**Drosophila melanogaster Dmel\CG12926 (FI02944p)**

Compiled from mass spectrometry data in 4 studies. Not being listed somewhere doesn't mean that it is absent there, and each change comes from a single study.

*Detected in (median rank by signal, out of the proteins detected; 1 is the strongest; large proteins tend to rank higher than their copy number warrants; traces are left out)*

* prepupa; rank 2000 of 6900 (1 study)
* head; rank 1800 of 5100 (2 studies, 1700 to 2000)
* larva; rank 2200 of 5100 (2 studies, 1800 to 2600)